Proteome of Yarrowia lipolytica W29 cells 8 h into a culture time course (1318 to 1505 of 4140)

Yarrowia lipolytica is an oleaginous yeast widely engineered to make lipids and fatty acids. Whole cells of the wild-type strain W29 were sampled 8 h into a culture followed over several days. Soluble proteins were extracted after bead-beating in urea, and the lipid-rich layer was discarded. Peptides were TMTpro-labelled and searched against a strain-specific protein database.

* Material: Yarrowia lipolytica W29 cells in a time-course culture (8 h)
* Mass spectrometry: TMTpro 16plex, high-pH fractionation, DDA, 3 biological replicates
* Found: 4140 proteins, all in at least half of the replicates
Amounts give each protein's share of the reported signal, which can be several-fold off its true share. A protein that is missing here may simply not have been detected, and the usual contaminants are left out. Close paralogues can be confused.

| id | description | share (%) |
| --- | --- | --- |
| YALI_ATCC20460_B006550.1 | Note:Similar to VPS4 Vacuolar protein sorting-associated protein 4 (Candida albicans (strain SC5314 / ATCC MYA-2876)) | 0.019 |
| YALI_ATCC20460_D004450.1 | Note:Similar to sepA Cytokinesis protein sepA (Emericella nidulans (strain FGSC A4 / ATCC 38163 / CBS 112.46 / NRRL 194 / M139)) | 0.019 |
| YALI_ATCC20460_B008250.1 | Note:Similar to SER2 Phosphoserine phosphatase (Saccharomyces cerevisiae (strain ATCC 204508 / S288c)) | 0.019 |
| YALI_ATCC20460_F005970.1 | Note:Similar to SPAC824.09c Uncharacterized protein C824.09c (Schizosaccharomyces pombe (strain 972 / ATCC 24843)) | 0.019 |
| YALI_ATCC20460_F003410.1 | Note:Similar to ubx2 UBX domain-containing protein 2 (Schizosaccharomyces pombe (strain 972 / ATCC 24843)) | 0.019 |
| BRE1 | Note:Similar to BRE1 E3 ubiquitin-protein ligase BRE1 (Yarrowia lipolytica (strain CLIB 122 / E 150)) | 0.019 |
| YALI_ATCC20460_B001550.1 | Note:Similar to Ist1 IST1 homolog (Mus musculus) | 0.019 |
| YALI_ATCC20460_D004010.1 | Note:Similar to FCR3 Fluconazole resistance protein 3 (Candida albicans) | 0.019 |
| YALI_ATCC20460_B003630.1 | Note:Similar to ETNK1 Ethanolamine kinase 1 (Homo sapiens) | 0.018 |
| YALI_ATCC20460_E000080.1 | Note:Similar to MRPL10 Large ribosomal subunit protein uL15m (Saccharomyces cerevisiae (strain ATCC 204508 / S288c)) | 0.018 |
| YALI_ATCC20460_B005320.1 | Note:Similar to PRS1 Ribose-phosphate pyrophosphokinase 1 (Saccharomyces cerevisiae (strain ATCC 204508 / S288c)) | 0.018 |
| YALI_ATCC20460_D007280.1 | Note:Similar to nup189 Nucleoporin nup189 (Schizosaccharomyces pombe (strain 972 / ATCC 24843)) | 0.018 |
| CLA4 | Note:Similar to CLA4 Serine/threonine-protein kinase CLA4 (Eremothecium gossypii (strain ATCC 10895 / CBS 109.51 / FGSC 9923 / NRRL Y-1056)) | 0.018 |
| YALI_ATCC20460_A002920.1 | Note:Similar to FIL1 Guanine nucleotide-binding protein alpha-3 subunit (Ustilago hordei) | 0.018 |
| SHE3 | Note:Protein of unknown function | 0.018 |
| YALI_ATCC20460_F005590.1 | Note:Similar to RQC2 Ribosome quality control complex subunit 2 (Saccharomyces cerevisiae (strain ATCC 204508 / S288c)) | 0.018 |
| YALI_ATCC20460_F010470.1 | Note:Similar to GRP2 Putative NADPH-dependent methylglyoxal reductase GRP2 (Candida albicans (strain SC5314 / ATCC MYA-2876)) | 0.018 |
| YALI_ATCC20460_E001850.1 | Note:Protein of unknown function | 0.018 |
| YALI_ATCC20460_A004800.1 | Note:Similar to gar1 D-galacturonate reductase (Hypocrea jecorina) | 0.018 |
| YALI_ATCC20460_F005940.1 | Note:Similar to SPAC3G6.03c dTTP/UTP pyrophosphatase (Schizosaccharomyces pombe (strain 972 / ATCC 24843)) | 0.018 |
| YALI_ATCC20460_C006600.1 | Note:Similar to ESF1 Pre-rRNA-processing protein ESF1 (Eremothecium gossypii (strain ATCC 10895 / CBS 109.51 / FGSC 9923 / NRRL Y-1056)) | 0.018 |
| YALI_ATCC20460_D009430.1 | Note:Similar to MRPL25 Large ribosomal subunit protein mL59 (Saccharomyces cerevisiae (strain ATCC 204508 / S288c)) | 0.018 |
| YALI_ATCC20460_D000740.1 | Note:Similar to RTF1 RNA polymerase-associated protein RTF1 (Saccharomyces cerevisiae (strain ATCC 204508 / S288c)) | 0.018 |
| YALI_ATCC20460_E005730.3 | Note:Similar to srk1 Serine/threonine-protein kinase srk1 (Schizosaccharomyces pombe (strain 972 / ATCC 24843)) | 0.018 |
| YALI_ATCC20460_E013820.1 | Note:Similar to cwh43 Protein cwh43 (Schizosaccharomyces pombe (strain 972 / ATCC 24843)) | 0.018 |
| YALI_ATCC20460_A006610.1 |  | 0.018 |
| DBP9 | Note:Similar to DBP9 ATP-dependent RNA helicase DBP9 (Yarrowia lipolytica (strain CLIB 122 / E 150)) | 0.018 |
| YALI_ATCC20460_C008570.1 |  | 0.018 |
| YALI_ATCC20460_B006260.1 | Note:Similar to COQ8 Atypical kinase COQ8, mitochondrial (Saccharomyces cerevisiae (strain ATCC 204508 / S288c)) | 0.018 |
| YALI_ATCC20460_C002470.1 | Note:Similar to SIS2 Protein SIS2 (Candida tropicalis) | 0.018 |
| YALI_ATCC20460_B008150.1 | Note:Similar to rgf1 Rho1 guanine nucleotide exchange factor 1 (Schizosaccharomyces pombe (strain 972 / ATCC 24843)) | 0.018 |
| YALI_ATCC20460_A006240.1 | Note:Similar to MBS1 Transcription factor MBS1 (Cryptococcus neoformans var. grubii serotype A (strain H99 / ATCC 208821 / CBS 10515 / FGSC 9487)) | 0.018 |
| YALI_ATCC20460_F004380.1 | Note:Similar to CNS1 Hsp70/Hsp90 co-chaperone CNS1 (Saccharomyces cerevisiae (strain ATCC 204508 / S288c)) | 0.018 |
| YALI_ATCC20460_A005300.1 | Note:Similar to CYT1 Cytochrome b-c1 complex catalytic subunit, mitochondrial (Candida albicans (strain SC5314 / ATCC MYA-2876)) | 0.018 |
| YALI_ATCC20460_E004410.1 | Note:Similar to YGR266W Uncharacterized protein YGR266W (Saccharomyces cerevisiae (strain ATCC 204508 / S288c)) | 0.018 |
| YALI_ATCC20460_F009790.1 | Note:Similar to DAL1 Allantoinase (Saccharomyces cerevisiae (strain ATCC 204508 / S288c)) | 0.018 |
| GET3 | Note:Similar to GET3 ATPase GET3 (Yarrowia lipolytica (strain CLIB 122 / E 150)) | 0.018 |
| N7BM | Note:Similar to N7BM NADH dehydrogenase [ubiquinone] 1 alpha subcomplex subunit N7BM (Yarrowia lipolytica (strain CLIB 122 / E 150)) | 0.018 |
| YALI_ATCC20460_A002690.1 | Note:Similar to SEC12 Guanine nucleotide-exchange factor SEC12 (Saccharomyces cerevisiae (strain ATCC 204508 / S288c)) | 0.018 |
| YALI_ATCC20460_E003880.1 | Note:Similar to egt-2 Hercynylcysteine sulfoxide lyase (Neurospora crassa (strain ATCC 24698 / 74-OR23-1A / CBS 708.71 / DSM 1257 / FGSC 987)) | 0.018 |
| YALI_ATCC20460_F003440.1 | Note:Similar to alyref-b THO complex subunit 4-B (Xenopus laevis) | 0.018 |
| YALI_ATCC20460_B001570.1 | Note:Similar to YMR178W Uncharacterized protein YMR178W (Saccharomyces cerevisiae (strain ATCC 204508 / S288c)) | 0.018 |
| YALI_ATCC20460_D004970.1 | Note:Similar to NOC2 Nucleolar complex protein 2 (Saccharomyces cerevisiae (strain ATCC 204508 / S288c)) | 0.018 |
| YALI_ATCC20460_D006880.1 | Note:Similar to YKE2 Prefoldin subunit 6 (Saccharomyces cerevisiae (strain ATCC 204508 / S288c)) | 0.018 |
| PSD1 | Note:Similar to PSD1 Phosphatidylserine decarboxylase proenzyme 1, mitochondrial (Candida albicans (strain SC5314 / ATCC MYA-2876)) | 0.018 |
| YALI_ATCC20460_B003920.2 | Note:Similar to RGA1 Rho-type GTPase-activating protein 1 (Saccharomyces cerevisiae (strain ATCC 204508 / S288c)) | 0.018 |
| YALI_ATCC20460_E001500.1 | Note:Similar to new16 Cytochrome c oxidase subunit 6B-like protein new16 (Schizosaccharomyces pombe (strain 972 / ATCC 24843)) | 0.018 |
| YALI_ATCC20460_A004960.1 | Note:Similar to MIX14 Mitochondrial intermembrane space cysteine motif-containing protein MIX14 (Saccharomyces cerevisiae (strain ATCC 204508 / S288c)) | 0.018 |
| CWP1 | Note:Protein of unknown function | 0.018 |
| YALI_ATCC20460_E005170.1 | Note:Protein of unknown function | 0.018 |
| DUS3 | Note:Similar to DUS3 tRNA-dihydrouridine(47) synthase | 0.018 |
| YALI_ATCC20460_E000920.1 | Note:Similar to UTP11 U3 small nucleolar RNA-associated protein 11 (Saccharomyces cerevisiae (strain AWRI1631)) | 0.018 |
| YALI_ATCC20460_E002580.1 | Note:Similar to EBP2 rRNA-processing protein EBP2 (Saccharomyces cerevisiae (strain ATCC 204508 / S288c)) | 0.018 |
| YALI_ATCC20460_E014230.1 | Note:Similar to set10 Ribosomal lysine N-methyltransferase set10 (Schizosaccharomyces pombe (strain 972 / ATCC 24843)) | 0.018 |
| YALI_ATCC20460_E008440.1 | Note:Similar to pdxT Pyridoxal 5'-phosphate synthase subunit PdxT (Pyrococcus furiosus (strain ATCC 43587 / DSM 3638 / JCM 8422 / Vc1)) | 0.018 |
| YALI_ATCC20460_E013190.1 | Note:Similar to MRPL35 Large ribosomal subunit protein mL38 (Saccharomyces cerevisiae (strain ATCC 204508 / S288c)) | 0.018 |
| YALI_ATCC20460_E009900.1 | Note:Similar to MP3 Probable steroid-binding protein 3 (Arabidopsis thaliana) | 0.018 |
| YALI_ATCC20460_E012790.1 | Note:Similar to mrps8 Small ribosomal subunit protein uS8m (Schizosaccharomyces pombe (strain 972 / ATCC 24843)) | 0.018 |
| YALI_ATCC20460_B005870.1 | Note:Protein of unknown function | 0.018 |
| YALI_ATCC20460_D009930.1 | Note:Similar to VNX1 Low affinity vacuolar monovalent cation/H(+) antiporter (Saccharomyces cerevisiae (strain ATCC 204508 / S288c)) | 0.018 |
| YALI_ATCC20460_D009730.1 | Note:Similar to vps26 Vacuolar protein sorting-associated protein 26 (Schizosaccharomyces pombe (strain 972 / ATCC 24843)) | 0.018 |
| YALI_ATCC20460_C007840.1 | Note:Similar to ywrD Glutathione hydrolase-like YwrD proenzyme (Bacillus subtilis (strain 168)) | 0.017 |
| YALI_ATCC20460_D001350.1 | Note:Similar to YALI0D03399g Eukaryotic translation initiation factor 3 subunit L (Yarrowia lipolytica (strain CLIB 122 / E 150)) | 0.017 |
| YALI_ATCC20460_E001840.1 | Note:Similar to SPCC1494.01 UPF0676 protein C1494.01 (Schizosaccharomyces pombe (strain 972 / ATCC 24843)) | 0.017 |
| YALI_ATCC20460_E002900.1 | Note:Similar to POX2 Acyl-coenzyme A oxidase 2 (Yarrowia lipolytica (strain CLIB 122 / E 150)) | 0.017 |
| YALI_ATCC20460_B005890.1 | Note:Similar to CAALFM_C101010WA NADH dehydrogenase [ubiquinone] iron-sulfur protein 4, mitochondrial (Candida albicans (strain SC5314 / ATCC MYA-2876)) | 0.017 |
| YALI_ATCC20460_B003570.1 | Note:Similar to adrm1-1 Proteasomal ubiquitin receptor ADRM1 homolog (Dictyostelium discoideum) | 0.017 |
| YALI_ATCC20460_A002600.1 | Note:Similar to PDR16 Phosphatidylinositol transfer protein PDR16 (Saccharomyces cerevisiae (strain ATCC 204508 / S288c)) | 0.017 |
| YALI_ATCC20460_F006220.1 | Note:Similar to RPN1 Dolichyl-diphosphooligosaccharide--protein glycosyltransferase subunit 1 (Pongo abelii) | 0.017 |
| SNF7 | Note:Similar to SNF7 Vacuolar-sorting protein SNF7 (Yarrowia lipolytica (strain CLIB 122 / E 150)) | 0.017 |
| YALI_ATCC20460_E004220.1 | Note:Similar to YPS3 Aspartic proteinase yapsin-3 (Saccharomyces cerevisiae (strain ATCC 204508 / S288c)) | 0.017 |
| YALI_ATCC20460_B003840.1 | Note:Similar to mpp10 U3 small nucleolar ribonucleoprotein protein mpp10 (Schizosaccharomyces pombe (strain 972 / ATCC 24843)) | 0.017 |
| YALI_ATCC20460_E008510.1 | Note:Protein of unknown function | 0.017 |
| YALI_ATCC20460_E010480.1 | Note:Similar to GUD1 Probable guanine deaminase (Saccharomyces cerevisiae (strain ATCC 204508 / S288c)) | 0.017 |
| SEC61 | Note:Similar to SEC61 Protein transport protein SEC61 subunit alpha (Yarrowia lipolytica (strain CLIB 122 / E 150)) | 0.017 |
| YALI_ATCC20460_B009170.1 | Note:Similar to HMGCL Hydroxymethylglutaryl-CoA lyase, mitochondrial (Bos taurus) | 0.017 |
| YALI_ATCC20460_E005960.1 | Note:Similar to PST3 NAD(P)H quinone oxidoreductase PST3 (Candida albicans (strain SC5314 / ATCC MYA-2876)) | 0.017 |
| YALI_ATCC20460_A001950.1 | Note:Protein of unknown function | 0.017 |
| NPL4 | Note:Similar to NPL4 Nuclear protein localization protein 4 (Yarrowia lipolytica (strain CLIB 122 / E 150)) | 0.017 |
| YALI_ATCC20460_E006660.1 | Note:Similar to vma7 V-type proton ATPase subunit F (Botryotinia fuckeliana (strain B05.10)) | 0.017 |
| YALI_ATCC20460_C006390.1 | Note:Similar to SOD Superoxide dismutase | 0.017 |
| YALI_ATCC20460_B008570.1 | Note:Similar to TPA1 Prolyl 3,4-dihydroxylase TPA1 (Saccharomyces cerevisiae (strain ATCC 204508 / S288c)) | 0.017 |
| YALI_ATCC20460_E003210.1 | Note:Similar to RRP12 Ribosomal RNA-processing protein 12 (Saccharomyces cerevisiae (strain ATCC 204508 / S288c)) | 0.017 |
| YALI_ATCC20460_F000910.1 | Note:Similar to MOT2 General negative regulator of transcription subunit 4 (Saccharomyces cerevisiae (strain ATCC 204508 / S288c)) | 0.017 |
| YALI_ATCC20460_F009680.1 | Note:Similar to RSM10 Small ribosomal subunit protein uS10m (Candida glabrata (strain ATCC 2001 / BCRC 20586 / JCM 3761 / NBRC 0622 / NRRL Y-65 / CBS 138)) | 0.017 |
| YALI_ATCC20460_C001910.1 | Note:Similar to mpr1 Multistep phosphorelay regulator 1 (Schizosaccharomyces pombe (strain 972 / ATCC 24843)) | 0.017 |
| YALI_ATCC20460_E009020.1 | Note:Similar to PAF1 RNA polymerase II-associated protein 1 (Saccharomyces cerevisiae (strain ATCC 204508 / S288c)) | 0.017 |
| YALI_ATCC20460_E012950.1 | Note:Similar to UTP22 U3 small nucleolar RNA-associated protein 22 (Saccharomyces cerevisiae (strain ATCC 204508 / S288c)) | 0.017 |
| RYL1 | Note:Similar to RYL1 Ras-like GTP-binding protein RYL1 (Yarrowia lipolytica (strain CLIB 122 / E 150)) | 0.017 |
| YALI_ATCC20460_E007780.1 | Note:Similar to SPO14 Phospholipase D1 (Saccharomyces cerevisiae (strain ATCC 204508 / S288c)) | 0.017 |
| MVP1 | Note:Similar to MVP1 Sorting nexin MVP1 (Yarrowia lipolytica (strain CLIB 122 / E 150)) | 0.017 |
| YALI_ATCC20460_E000710.1 | Note:Similar to EMG1 Ribosomal RNA small subunit methyltransferase NEP1 (Saccharomyces cerevisiae (strain ATCC 204508 / S288c)) | 0.017 |
| YALI_ATCC20460_C001210.1 | Note:Similar to nuo-10.5 NADH-ubiquinone oxidoreductase 10.5 kDa subunit (Neurospora crassa (strain ATCC 24698 / 74-OR23-1A / CBS 708.71 / DSM 1257 / FGSC 987)) | 0.017 |
| YALI_ATCC20460_D009820.1 | Note:Similar to TOP2 DNA topoisomerase 2 (Meyerozyma guilliermondii (strain ATCC 6260 / CBS 566 / DSM 6381 / JCM 1539 / NBRC 10279 / NRRL Y-324)) | 0.017 |
| YALI_ATCC20460_F009160.1 | Note:Similar to SEC3 Exocyst complex component SEC3 (Saccharomyces cerevisiae (strain ATCC 204508 / S288c)) | 0.017 |
| YALI_ATCC20460_D004420.1 | Note:Similar to plcA 1-phosphatidylinositol phosphodiesterase (Listeria monocytogenes serovar 1/2a (strain ATCC BAA-679 / EGD-e)) | 0.017 |
| DML1 | Note:Similar to DML1 Protein DML1 (Yarrowia lipolytica (strain CLIB 122 / E 150)) | 0.017 |
| HSE1 | Note:Similar to HSE1 Class E vacuolar protein-sorting machinery protein HSE1 (Yarrowia lipolytica (strain CLIB 122 / E 150)) | 0.017 |
| YALI_ATCC20460_B006150.1 | Note:Protein of unknown function | 0.017 |
| YALI_ATCC20460_C000800.1 | Note:Similar to TRA1 Transcription-associated protein 1 (Saccharomyces cerevisiae (strain ATCC 204508 / S288c)) | 0.017 |
| YALI_ATCC20460_F003190.1 | Note:Similar to HGH1 Protein HGH1 (Saccharomyces cerevisiae (strain ATCC 204508 / S288c)) | 0.017 |
| YALI_ATCC20460_D009000.1 | Note:Similar to SPCC550.07 Putative amidase C550.07 (Schizosaccharomyces pombe (strain 972 / ATCC 24843)) | 0.017 |
| YALI_ATCC20460_B000630.1 | Note:Similar to MDR1 GTPase-activating protein GYP2 (Saccharomyces cerevisiae (strain ATCC 204508 / S288c)) | 0.017 |
| YALI_ATCC20460_D003930.1 | Note:Protein of unknown function | 0.017 |
| YALI_ATCC20460_F011050.1 | Note:Similar to ARP4 Actin-related protein 4 (Yarrowia lipolytica (strain CLIB 122 / E 150)) | 0.017 |
| YALI_ATCC20460_E006790.1 | Note:Similar to PABN1 Polyadenylate-binding protein 1 (Arabidopsis thaliana) | 0.017 |
| DYS1 | Note:Similar to DYS1 Deoxyhypusine synthase (Yarrowia lipolytica (strain CLIB 122 / E 150)) | 0.017 |
| YALI_ATCC20460_D003150.1 | Note:Similar to dlc-1 Dynein light chain 1, cytoplasmic (Caenorhabditis elegans) | 0.017 |
| YALI_ATCC20460_C006850.1 | Note:Similar to SPBC16E9.09c Uncharacterized membrane protein C16E9.09c (Schizosaccharomyces pombe (strain 972 / ATCC 24843)) | 0.016 |
| YALI_ATCC20460_C000860.1 | Note:Protein of unknown function | 0.016 |
| YALI_ATCC20460_E002800.1 | Note:Protein of unknown function | 0.016 |
| YALI_ATCC20460_E000300.1 | Note:Similar to BOL1 BolA-like protein 1 (Saccharomyces cerevisiae (strain ATCC 204508 / S288c)) | 0.016 |
| YALI_ATCC20460_E011440.2 | Note:Similar to DPL1 Sphingosine-1-phosphate lyase (Saccharomyces cerevisiae (strain ATCC 204508 / S288c)) | 0.016 |
| NSA1 | Note:Similar to NSA1 Ribosome biogenesis protein NSA1 (Yarrowia lipolytica (strain CLIB 122 / E 150)) | 0.016 |
| BCP1 | Note:Similar to BCP1 Protein BCP1 (Yarrowia lipolytica (strain CLIB 122 / E 150)) | 0.016 |
| YALI_ATCC20460_E005780.1 | Note:Similar to GAL83 SNF1 protein kinase subunit beta-3 (Saccharomyces cerevisiae (strain ATCC 204508 / S288c)) | 0.016 |
| YALI_ATCC20460_E008240.1 | Note:Similar to MXR1 Peptide methionine sulfoxide reductase (Saccharomyces cerevisiae (strain ATCC 204508 / S288c)) | 0.016 |
| YALI_ATCC20460_F008310.1 | Note:Similar to MTP5 Metal tolerance protein 5 (Oryza sativa subsp. japonica) | 0.016 |
| YALI_ATCC20460_F006840.1 | Note:Similar to amdS Acetamidase (Aspergillus oryzae (strain ATCC 42149 / RIB 40)) | 0.016 |
| YALI_ATCC20460_E011960.1 | Note:Similar to vps45 Vacuolar protein sorting-associated protein 45 (Schizosaccharomyces pombe (strain 972 / ATCC 24843)) | 0.016 |
| YALI_ATCC20460_E008860.1 | Note:Similar to NPA3 GPN-loop GTPase 1 (Saccharomyces cerevisiae (strain ATCC 204508 / S288c)) | 0.016 |
| YALI_ATCC20460_C004960.1 | Note:Similar to TAM41 Phosphatidate cytidylyltransferase, mitochondrial (Saccharomyces cerevisiae (strain ATCC 204508 / S288c)) | 0.016 |
| YALI_ATCC20460_A002400.1 | Note:Similar to HER1 HMG2-induced ER-remodeling protein 1 (Saccharomyces cerevisiae (strain ATCC 204508 / S288c)) | 0.016 |
| DHH1 | Note:Similar to DHH1 ATP-dependent RNA helicase DHH1 (Yarrowia lipolytica (strain CLIB 122 / E 150)) | 0.016 |
| YALI_ATCC20460_F012610.1 | Note:Similar to YIL108W Putative zinc metalloproteinase YIL108W (Saccharomyces cerevisiae (strain ATCC 204508 / S288c)) | 0.016 |
| YALI_ATCC20460_E003250.1 | Note:Similar to SPAPB24D3.06c UPF0613 protein PB24D3.06c (Schizosaccharomyces pombe (strain 972 / ATCC 24843)) | 0.016 |
| PMR1 | Note:Similar to PMR1 Calcium-transporting ATPase 1 (Yarrowia lipolytica (strain CLIB 122 / E 150)) | 0.016 |
| YALI_ATCC20460_C001780.1 | Note:Protein of unknown function | 0.016 |
| SQS1 | Note:Similar to SQS1 Squalene synthase (Yarrowia lipolytica (strain CLIB 122 / E 150)) | 0.016 |
| YALI_ATCC20460_D010800.1 | Note:Similar to RPB11 DNA-directed RNA polymerase II subunit RPB11 (Saccharomyces cerevisiae (strain ATCC 204508 / S288c)) | 0.016 |
| YALI_ATCC20460_D000670.1 | Note:Similar to PUS7 Multisubstrate pseudouridine synthase 7 (Saccharomyces cerevisiae (strain ATCC 204508 / S288c)) | 0.016 |
| YALI_ATCC20460_B006750.1 | Note:Similar to REG1 Resistance to glucose repression protein 1 (Saccharomyces cerevisiae (strain ATCC 204508 / S288c)) | 0.016 |
| YALI_ATCC20460_E005370.1 | Note:Similar to pcs60 Oxalate--CoA ligase (Schizosaccharomyces pombe (strain 972 / ATCC 24843)) | 0.016 |
| YALI_ATCC20460_C004660.1 | Note:Similar to PBY1 Probable tubulin--tyrosine ligase PBY1 (Saccharomyces cerevisiae (strain ATCC 204508 / S288c)) | 0.016 |
| YALI_ATCC20460_D007440.1 | Note:Similar to PCT1 Choline-phosphate cytidylyltransferase (Saccharomyces cerevisiae (strain ATCC 204508 / S288c)) | 0.016 |
| YALI_ATCC20460_B004220.1 | Note:Protein of unknown function | 0.016 |
| YALI_ATCC20460_D011010.1 | Note:Similar to RSC58 Chromatin structure-remodeling complex protein RSC58 (Saccharomyces cerevisiae (strain ATCC 204508 / S288c)) | 0.016 |
| YALI_ATCC20460_E006260.1 | Note:Similar to ncs1 Calcium-binding protein NCS-1 (Schizosaccharomyces pombe (strain 972 / ATCC 24843)) | 0.016 |
| YALI_ATCC20460_D002430.1 | Note:Protein of unknown function | 0.016 |
| YALI_ATCC20460_F001120.1 | Note:Similar to UBC1 Ubiquitin-conjugating enzyme E2 1 (Saccharomyces cerevisiae (strain ATCC 204508 / S288c)) | 0.016 |
| YALI_ATCC20460_F003750.1 | Note:Similar to UTP4 U3 small nucleolar RNA-associated protein 4 (Saccharomyces cerevisiae (strain ATCC 204508 / S288c)) | 0.016 |
| YALI_ATCC20460_D004580.1 | Note:Protein of unknown function | 0.016 |
| YALI_ATCC20460_B002240.1 | Note:Similar to TDA3 Putative oxidoreductase TDA3 (Saccharomyces cerevisiae (strain ATCC 204508 / S288c)) | 0.016 |
| YALI_ATCC20460_F007270.1 | Note:Protein of unknown function | 0.016 |
| YALI_ATCC20460_F013110.1 | Note:Similar to MDM35 Mitochondrial distribution and morphology protein 35 (Saccharomyces cerevisiae (strain ATCC 204508 / S288c)) | 0.016 |
| YALI_ATCC20460_F004650.1 | Note:Similar to STE24 CAAX prenyl protease 1 (Saccharomyces cerevisiae (strain ATCC 204508 / S288c)) | 0.016 |
| YALI_ATCC20460_F006030.1 | Note:Protein of unknown function | 0.016 |
| YALI_ATCC20460_F013030.1 | Note:Similar to RIO2 Serine/threonine-protein kinase RIO2 (Saccharomyces cerevisiae (strain ATCC 204508 / S288c)) | 0.016 |
| YALI_ATCC20460_E013020.1 | Note:Similar to ndufb7 NADH dehydrogenase [ubiquinone] 1 beta subcomplex subunit 7 (Dictyostelium discoideum) | 0.016 |
| YALI_ATCC20460_E002260.1 | Note:Similar to SPCC1672.01 Probable histidinol-phosphatase (Schizosaccharomyces pombe (strain 972 / ATCC 24843)) | 0.016 |
| YALI_ATCC20460_A001010.1 | Note:Similar to MRPL27 Large ribosomal subunit protein mL41 (Saccharomyces cerevisiae (strain ATCC 204508 / S288c)) | 0.016 |
| YALI_ATCC20460_C006810.1 | Note:Similar to gda1 Probable guanosine-diphosphatase (Aspergillus fumigatus (strain ATCC MYA-4609 / CBS 101355 / FGSC A1100 / Af293)) | 0.016 |
| YALI_ATCC20460_D005710.1 | Note:Similar to sum2 Protein sum2 (Schizosaccharomyces pombe (strain 972 / ATCC 24843)) | 0.016 |
| YALI_ATCC20460_F009490.1 | Note:Protein of unknown function | 0.016 |
| YALI_ATCC20460_D005110.1 | Note:Similar to POLL DNA polymerase lambda (Macaca fascicularis) | 0.016 |
| YALI_ATCC20460_B002320.1 | Note:Similar to TOM1 Probable E3 ubiquitin-protein ligase TOM1 (Eremothecium gossypii (strain ATCC 10895 / CBS 109.51 / FGSC 9923 / NRRL Y-1056)) | 0.016 |
| YALI_ATCC20460_D006540.1 | Note:Similar to RIA1 Ribosome assembly protein 1 (Saccharomyces cerevisiae (strain ATCC 204508 / S288c)) | 0.016 |
| YALI_ATCC20460_D002830.1 | Note:Protein of unknown function | 0.016 |
| RPL44 | Note:Similar to RPL44 Large ribosomal subunit protein eL42 (Yarrowia lipolytica (strain CLIB 122 / E 150)) | 0.016 |
| YALI_ATCC20460_D002280.1 | Note:Similar to RPS22A Small ribosomal subunit protein uS8A (Candida albicans (strain SC5314 / ATCC MYA-2876)) | 0.016 |
| NAT10 | Note:Similar to KRE33 RNA cytidine acetyltransferase (Saccharomyces cerevisiae (strain ATCC 204508 / S288c)) | 0.016 |
| ETT1 | Note:Similar to ETT1 Enhancer of translation termination 1 (Yarrowia lipolytica (strain CLIB 122 / E 150)) | 0.016 |
| YALI_ATCC20460_F005010.1 | Note:Similar to SAP190 SIT4-associating protein SAP190 (Saccharomyces cerevisiae (strain ATCC 204508 / S288c)) | 0.016 |
| YALI_ATCC20460_D002850.1 | Note:Similar to PTC5 | 0.016 |
| YALI_ATCC20460_B003490.1 | Note:Similar to SPBC25H2.15 Probable 20S rRNA accumulation protein 4 (Schizosaccharomyces pombe (strain 972 / ATCC 24843)) | 0.016 |
| YALI_ATCC20460_D000730.1 | Note:Similar to MRPS5 Small ribosomal subunit protein uS5m (Saccharomyces cerevisiae (strain ATCC 204508 / S288c)) | 0.016 |
| HEM1 | Note:Similar to HEM1 5-aminolevulinate synthase, mitochondrial (Yarrowia lipolytica (strain CLIB 122 / E 150)) | 0.015 |
| PHO85 | Note:Similar to PHO85 Negative regulator of the PHO system (Yarrowia lipolytica (strain CLIB 122 / E 150)) | 0.015 |
| YALI_ATCC20460_E008300.1 | Note:Protein of unknown function | 0.015 |
| YALI_ATCC20460_F002930.1 | Note:Similar to SPAC4A8.02c UPF0047 protein C4A8.02c (Schizosaccharomyces pombe (strain 972 / ATCC 24843)) | 0.015 |
| YALI_ATCC20460_D001970.1 | Note:Protein of unknown function | 0.015 |
| YALI_ATCC20460_E012580.1 |  | 0.015 |
| YALI_ATCC20460_E006210.1 | Note:Similar to PMT1 Dolichyl-phosphate-mannose--protein mannosyltransferase 1 (Saccharomyces cerevisiae (strain ATCC 204508 / S288c)) | 0.015 |
| YALI_ATCC20460_C007450.1 | Note:Similar to PST3 NAD(P)H quinone oxidoreductase PST3 (Candida albicans (strain SC5314 / ATCC MYA-2876)) | 0.015 |
| YALI_ATCC20460_F001080.1 | Note:Similar to mug89 Phospholipid-transporting ATPase accessory subunit mug89 (Schizosaccharomyces pombe (strain 972 / ATCC 24843)) | 0.015 |
| YALI_ATCC20460_F005960.1 | Note:Similar to SPCC1827.05c Uncharacterized RNA-binding protein C1827.05c (Schizosaccharomyces pombe (strain 972 / ATCC 24843)) | 0.015 |
| YALI_ATCC20460_E014300.1 | Note:Similar to DRS2 Phospholipid-transporting ATPase DRS2 (Saccharomyces cerevisiae (strain ATCC 204508 / S288c)) | 0.015 |
| YALI_ATCC20460_B004780.1 | Note:Similar to MDR1 ABC-type transporter MDR1 (Aureobasidium melanogenum) | 0.015 |
| YALI_ATCC20460_C008250.1 | Note:Similar to KIN4 Serine/threonine-protein kinase KIN4 (Saccharomyces cerevisiae (strain ATCC 204508 / S288c)) | 0.015 |
| YALI_ATCC20460_C008910.1 | Note:Similar to B0495.5 Uncharacterized protein B0495.5 (Caenorhabditis elegans) | 0.015 |
| LIP8 | Note:Similar to mdlA Secreted mono- and diacylglycerol lipase A (Penicillium camembertii) | 0.015 |
| YALI_ATCC20460_F010580.1 | Note:Similar to cti6 Putative histone deacetylase complex subunit cti6 (Schizosaccharomyces pombe (strain 972 / ATCC 24843)) | 0.015 |
| YALI_ATCC20460_D001850.1 | Note:Similar to SPAC664.02c Probable actin-related protein 8 (Schizosaccharomyces pombe (strain 972 / ATCC 24843)) | 0.015 |
| YALI_ATCC20460_B001970.1 | Note:Similar to ERG11 Lanosterol 14-alpha demethylase CYP51 (Saccharomyces cerevisiae (strain ATCC 204508 / S288c)) | 0.015 |
| YALI_ATCC20460_E004060.1 | Note:Similar to RPA2 DNA-directed RNA polymerase I subunit RPA2 (Eremothecium gossypii (strain ATCC 10895 / CBS 109.51 / FGSC 9923 / NRRL Y-1056)) | 0.015 |
| YALI_ATCC20460_E008940.1 | Note:Similar to GCD1 Translation initiation factor eIF2B subunit gamma (Saccharomyces cerevisiae (strain ATCC 204508 / S288c)) | 0.015 |
| YALI_ATCC20460_B005280.1 | Note:Similar to VIP1 Inositol hexakisphosphate and diphosphoinositol-pentakisphosphate kinase (Saccharomyces cerevisiae (strain ATCC 204508 / S288c)) | 0.015 |
| YALI_ATCC20460_C001250.1 | Note:Similar to TAF12 Transcription initiation factor TFIID subunit 12 (Saccharomyces cerevisiae (strain ATCC 204508 / S288c)) | 0.015 |